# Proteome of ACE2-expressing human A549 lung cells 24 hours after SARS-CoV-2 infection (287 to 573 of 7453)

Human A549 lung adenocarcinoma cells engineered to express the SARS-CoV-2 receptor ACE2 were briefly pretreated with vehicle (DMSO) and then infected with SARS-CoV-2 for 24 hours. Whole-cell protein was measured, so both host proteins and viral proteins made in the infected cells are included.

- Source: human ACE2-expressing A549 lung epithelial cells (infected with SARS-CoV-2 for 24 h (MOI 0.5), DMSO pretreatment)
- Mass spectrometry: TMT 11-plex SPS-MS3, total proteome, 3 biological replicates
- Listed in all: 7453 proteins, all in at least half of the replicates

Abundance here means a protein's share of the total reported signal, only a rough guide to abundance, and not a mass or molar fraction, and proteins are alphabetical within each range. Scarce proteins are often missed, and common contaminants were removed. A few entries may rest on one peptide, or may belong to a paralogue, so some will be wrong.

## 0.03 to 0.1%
- ABCC1 Multidrug resistance-associated protein 1
- ACACA Acetyl-CoA carboxylase 1
- ACADVL Very long-chain specific acyl-CoA dehydrogenase, mitochondrial
- ACIN1 Apoptotic chromatin condensation inducer in the nucleus
- ACO1 Cytoplasmic aconitate hydratase
- ACTR1A Alpha-centractin
- ADH5 Alcohol dehydrogenase class-3
- AHCY Adenosylhomocysteinase
- AKR1A1 Aldo-keto reductase family 1 member A1
- AKR1C3 Aldo-keto reductase family 1 member C3
- ALDH1A2 Retinal dehydrogenase 2
- ALDH2 Aldehyde dehydrogenase, mitochondrial
- ALDH7A1 Alpha-aminoadipic semialdehyde dehydrogenase
- ANP32A Acidic leucine-rich nuclear phosphoprotein 32 family member A
- ANP32B Acidic leucine-rich nuclear phosphoprotein 32 family member B
- AP2A1 AP-2 complex subunit alpha-1
- AP2M1 AP-2 complex subunit mu
- ARF1 ADP-ribosylation factor 1
- ARHGEF1 Rho guanine nucleotide exchange factor 1
- ATP5F1B ATP synthase F(1) complex subunit beta, mitochondrial
- BASP1 Brain acid soluble protein 1
- BCLAF1 Bcl-2-associated transcription factor 1
- BZW1 eIF5-mimic protein 2
- CAP1 Adenylyl cyclase-associated protein 1
- CAPN2 Calpain-2 catalytic subunit
- CAPRIN1 Caprin-1
- CAPZB F-actin-capping protein subunit beta
- CBR1 Carbonyl reductase [NADPH] 1
- CBX5 Chromobox protein homolog 5
- CCT4 T-complex protein 1 subunit delta
- CCT6A T-complex protein 1 subunit zeta
- CDC37 Hsp90 co-chaperone Cdc37
- CDC42BPB Serine/threonine-protein kinase MRCK beta
- CHCHD3 MICOS complex subunit MIC19
- CKAP5 Cytoskeleton-associated protein 5
- CLINT1 Clathrin interactor 1
- CLIP1 CAP-Gly domain-containing linker protein 1
- CNDP2 Cytosolic non-specific dipeptidase
- COPB1 Coatomer subunit beta
- COPB2 Coatomer subunit beta'
- COPG1 Coatomer subunit gamma-1
- CORO1C Coronin-1C
- COTL1 Coactosin-like protein
- CRIP1 Cysteine-rich protein 1
- CRYZ Quinone oxidoreductase
- CS Citrate synthase, mitochondrial
- CSDE1 Cold shock domain-containing protein E1
- CSRP1 Cysteine and glycine-rich protein 1
- CTNNA1 Catenin alpha-1
- CTPS1 CTP synthase 1
- CTSB Cathepsin B
- CTSD Cathepsin D
- CUL1 Cullin-1
- CUL4B Cullin-4B
- DARS1 Aspartate--tRNA ligase, cytoplasmic
- DCTN1 Dynactin subunit 1
- DDB1 DNA damage-binding protein 1
- DDX1 ATP-dependent RNA helicase DDX1
- DDX17 Probable ATP-dependent RNA helicase DDX17
- DDX42 ATP-dependent RNA helicase DDX42
- DDX46 Probable ATP-dependent RNA helicase DDX46
- DHX15 ATP-dependent RNA helicase DHX15
- DIAPH1 Protein diaphanous homolog 1
- DLD Dihydrolipoyl dehydrogenase, mitochondrial
- DNM3 Dynamin-3
- DPP3 Dipeptidyl peptidase 3
- ECH1 Delta(3,5)-Delta(2,4)-dienoyl-CoA isomerase, mitochondrial
- ECPAS Proteasome adapter and scaffold protein ECM29
- EEF1D Elongation factor 1-delta
- EFTUD2 116 kDa U5 small nuclear ribonucleoprotein component
- EIF1AX Eukaryotic translation initiation factor 1A, X-chromosomal
- EIF2S2 Eukaryotic translation initiation factor 2 subunit 2
- EIF2S3 Eukaryotic translation initiation factor 2 subunit 3
- EIF3B Eukaryotic translation initiation factor 3 subunit B
- EIF3C Eukaryotic translation initiation factor 3 subunit C
- EIF3I Eukaryotic translation initiation factor 3 subunit I
- EIF4A2 Eukaryotic initiation factor 4A-II
- EIF4A3 Eukaryotic initiation factor 4A-III
- EIF4B Eukaryotic translation initiation factor 4B
- EIF5A Eukaryotic translation initiation factor 5A-1
- EIF5B Eukaryotic translation initiation factor 5B
- EPB41L1 Band 4.1-like protein 1
- ETFA Electron transfer flavoprotein subunit alpha, mitochondrial
- ETFB Electron transfer flavoprotein subunit beta
- FAM120A Constitutive coactivator of PPAR-gamma-like protein 1
- FKBP3 Peptidyl-prolyl cis-trans isomerase FKBP3
- FLII Protein flightless-1 homolog
- FMC1 Protein FMC1 homolog
- FSCN1 Fascin
- FUBP1 Far upstream element-binding protein 1
- G3BP1 Ras GTPase-activating protein-binding protein 1
- GART Trifunctional purine biosynthetic protein adenosine-3
- GCLC Glutamate--cysteine ligase catalytic subunit
- GFPT1 Glutamine--fructose-6-phosphate aminotransferase [isomerizing] 1
- GLOD4 Glyoxalase domain-containing protein 4
- GLRX3 Glutaredoxin-3
- GLUD1 Glutamate dehydrogenase 1, mitochondrial
- GOLGA4 Golgin subfamily A member 4
- GSR Glutathione reductase, mitochondrial
- GTF2I General transcription factor II-I
- GTPBP4 GTP-binding protein 4
- H2AX Histone H2AX
- HADHB Trifunctional enzyme subunit beta, mitochondrial
- HK1 Hexokinase-1
- HKDC1 Hexokinase HKDC1
- HNRNPA1 Heterogeneous nuclear ribonucleoprotein A1
- HNRNPF Heterogeneous nuclear ribonucleoprotein F
- HNRNPUL1 Heterogeneous nuclear ribonucleoprotein U-like protein 1
- HSD17B4 Peroxisomal multifunctional enzyme type 2
- HSPA2 Heat shock-related 70 kDa protein 2
- IARS2 Isoleucine--tRNA ligase, mitochondrial
- IDE Insulin-degrading enzyme
- IDH3A Isocitrate dehydrogenase [NAD] subunit alpha, mitochondrial
- IL18 Interleukin-18
- ILF3 Interleukin enhancer-binding factor 3
- IMPDH2 Inosine-5'-monophosphate dehydrogenase 2
- ITGA3 Integrin alpha-3
- KARS1 Lysine--tRNA ligase
- KHDRBS1 KH domain-containing, RNA-binding, signal transduction-associated protein 1
- KHSRP Far upstream element-binding protein 2
- KLC1 Kinesin light chain 1
- KPNB1 Importin subunit beta-1
- LACTB2 Endoribonuclease LACTB2
- LAP3 Cytosol aminopeptidase
- LARS1 Leucine--tRNA ligase, cytoplasmic
- LETM1 Mitochondrial proton/calcium exchanger protein
- LGALS3 Galectin-3
- LRRC59 Leucine-rich repeat-containing protein 59
- LRRFIP1 Leucine-rich repeat flightless-interacting protein 1
- MACF1 Microtubule-actin cross-linking factor 1, isoforms 1/2/3/4/5
- MACROH2A1 Core histone macro-H2A.1
- MARCKS Myristoylated alanine-rich C-kinase substrate
- MCM3 DNA replication licensing factor MCM3
- MCM6 DNA replication licensing factor MCM6
- METAP2 Methionine aminopeptidase 2
- MISP Mitotic interactor and substrate of PLK1
- MPRIP Myosin phosphatase Rho-interacting protein
- MTDH Protein LYRIC
- MYH14 Myosin-14
- MYO18A Unconventional myosin-XVIIIa
- NAA15 N-alpha-acetyltransferase 15, NatA auxiliary subunit
- NACA Nascent polypeptide-associated complex subunit alpha, muscle-specific form
- NARS1 Asparagine--tRNA ligase, cytoplasmic
- NASP Nuclear autoantigenic sperm protein
- NLN Neurolysin, mitochondrial
- NNT NAD(P) transhydrogenase, mitochondrial
- NOP56 Nucleolar protein 56
- NPLOC4 Nuclear protein localization protein 4 homolog
- NSUN2 RNA cytosine C(5)-methyltransferase NSUN2
- NUDT21 Cleavage and polyadenylation specificity factor subunit 5
- NUP93 Nuclear pore complex protein Nup93
- OGDH 2-oxoglutarate dehydrogenase complex component E1
- OLA1 Obg-like ATPase 1
- PABPC1 Polyadenylate-binding protein 1
- PABPC4 Polyadenylate-binding protein 4
- PAFAH1B1 Platelet-activating factor acetylhydrolase IB subunit beta
- PAPSS2 Bifunctional 3'-phosphoadenosine 5'-phosphosulfate synthase 2
- PARK7 Parkinson disease protein 7
- PDAP1 28 kDa heat- and acid-stable phosphoprotein
- PDCD11 Protein RRP5 homolog
- PEPD Xaa-Pro dipeptidase
- PFAS Phosphoribosylformylglycinamidine synthase
- PFKP ATP-dependent 6-phosphofructokinase, platelet type
- PGM1 Phosphoglucomutase-1
- PITPNA Phosphatidylinositol transfer protein alpha isoform
- PKLR Pyruvate kinase PKLR
- PLIN3 Perilipin-3
- POR NADPH--cytochrome P450 reductase
- PPM1G Protein phosphatase 1G
- PPP1R12A Protein phosphatase 1 regulatory subunit 12A
- PPP2R1A Serine/threonine-protein phosphatase 2A 65 kDa regulatory subunit A alpha isoform
- PRDX4 Peroxiredoxin-4
- PRDX5 Peroxiredoxin-5, mitochondrial
- PRDX6 Peroxiredoxin-6
- PSMA7 Proteasome subunit alpha type-7
- PSMC1 26S proteasome regulatory subunit 4
- PSMC2 26S proteasome regulatory subunit 7
- PSMC3 26S proteasome regulatory subunit 6A
- PSMC5 26S proteasome regulatory subunit 8
- PSMC6 26S proteasome regulatory subunit 10B
- PSMD11 26S proteasome non-ATPase regulatory subunit 11
- PSMD3 26S proteasome non-ATPase regulatory subunit 3
- PSME1 Proteasome activator complex subunit 1
- PSME2 Proteasome activator complex subunit 2
- PTPN11 Tyrosine-protein phosphatase non-receptor type 11
- PYGL Glycogen phosphorylase, liver form
- RAB11B Ras-related protein Rab-11B
- RAB1A Ras-related protein Rab-1A
- RAD50 DNA repair protein RAD50
- RAI14 Ankycorbin
- RBM25 RNA-binding protein 25
- RBM28 RNA-binding protein 28
- RCC2 Protein RCC2
- RCN1 Reticulocalbin-1
- RDX Radixin
- RECQL ATP-dependent DNA helicase Q1
- RNPEP Aminopeptidase B
- RPL10A Large ribosomal subunit protein uL1
- RPL14 Large ribosomal subunit protein eL14
- RPL23A Large ribosomal subunit protein uL23
- RPL24 Large ribosomal subunit protein eL24
- RPL27A Large ribosomal subunit protein uL15
- RPL31 Large ribosomal subunit protein eL31
- RPL34 Large ribosomal subunit protein eL34
- RPL35A Large ribosomal subunit protein eL33
- RPL5 Large ribosomal subunit protein uL18
- RPL8 Large ribosomal subunit protein uL2
- RPS11 Small ribosomal subunit protein uS17
- RPS13 Small ribosomal subunit protein uS15
- RPS17 Small ribosomal subunit protein eS17
- RPS18 Small ribosomal subunit protein uS13
- RPS2 Small ribosomal subunit protein uS5
- RPS21 Small ribosomal subunit protein eS21
- RPS24 Small ribosomal subunit protein eS24
- RPS25 Small ribosomal subunit protein eS25
- RPS7 Small ribosomal subunit protein eS7
- RPS8 Small ribosomal subunit protein eS8
- RPS9 Small ribosomal subunit protein uS4
- RRM1 Ribonucleoside-diphosphate reductase large subunit
- RSL1D1 Ribosomal L1 domain-containing protein 1
- RTCB RNA-splicing ligase RtcB homolog
- RUVBL1 RuvB-like 1
- S100A10 Protein S100-A10
- S100A11 Protein S100-A11
- S100A6 Protein S100-A6
- SAE1 SUMO-activating enzyme subunit 1
- SAFB Scaffold attachment factor B1
- SCP2 Sterol carrier protein 2
- SEC23IP SEC23-interacting protein
- SEC31A Protein transport protein Sec31A
- SEPTIN2 Septin-2
- SEPTIN7 Septin-7
- SEPTIN8 Septin-8
- SERPINB1 Leukocyte elastase inhibitor
- SF3A1 Splicing factor 3A subunit 1
- SF3B1 Splicing factor 3B subunit 1
- SF3B2 Splicing factor 3B subunit 2
- SF3B3 Splicing factor 3B subunit 3
- SFN 14-3-3 protein sigma
- SHTN1 Shootin-1
- SLC27A2 Long-chain fatty acid transport protein 2
- SMARCC2 SWI/SNF complex subunit SMARCC2
- SMC1A Structural maintenance of chromosomes protein 1A
- SMC2 Structural maintenance of chromosomes protein 2
- SMC4 Structural maintenance of chromosomes protein 4
- SNRPB Small nuclear ribonucleoprotein-associated proteins B and B'
- SPAG9 C-Jun-amino-terminal kinase-interacting protein 4
- SRP68 Signal recognition particle subunit SRP68
- SRSF1 Serine/arginine-rich splicing factor 1
- SSB Lupus La protein
- SSRP1 FACT complex subunit SSRP1
- ST13 Hsc70-interacting protein
- STAT1 Signal transducer and activator of transcription 1-alpha/beta
- STAT3 Signal transducer and activator of transcription 3
- STMN1 Stathmin
- STRAP Serine-threonine kinase receptor-associated protein
- STT3B Dolichyl-diphosphooligosaccharide--protein glycosyltransferase subunit STT3B
- SUPT16H FACT complex subunit SPT16
- TAF15 TATA-binding protein-associated factor 2N
- TBCA Tubulin-specific chaperone A
- TBCB Tubulin-folding cofactor B
- TCP1 T-complex protein 1 subunit alpha
- TFRC Transferrin receptor protein 1
- TLN2 Talin-2
- TNKS1BP1 182 kDa tankyrase-1-binding protein
- TOMM70 Mitochondrial import receptor subunit TOM70
- TOP1 DNA topoisomerase 1
- TOP2A DNA topoisomerase 2-alpha
- TPT1 Translationally-controlled tumor protein
- TRAP1 Heat shock protein 75 kDa, mitochondrial
- TRIM25 E3 ubiquitin/ISG15 ligase TRIM25
- TWF1 Twinfilin-1
- UBR4 E3 ubiquitin-protein ligase UBR4
- UQCRC1 Cytochrome b-c1 complex subunit 1, mitochondrial
- USP5 Ubiquitin carboxyl-terminal hydrolase 5
- USP7 Ubiquitin carboxyl-terminal hydrolase 7
- USP9X Ubiquitin carboxyl-terminal hydrolase 9X
- VAPA Vesicle-associated membrane protein-associated protein A
- VDAC1 Non-selective voltage-gated ion channel VDAC1
- VDAC2 Non-selective voltage-gated ion channel VDAC2
- VDAC3 Non-selective voltage-gated ion channel VDAC3
- VPS29 Vacuolar protein sorting-associated protein 29
- VPS35 Vacuolar protein sorting-associated protein 35
- XPO1 Exportin-1
- YARS1 Tyrosine--tRNA ligase, cytoplasmic
- YWHAB 14-3-3 protein beta/alpha
- YWHAZ 14-3-3 protein zeta/delta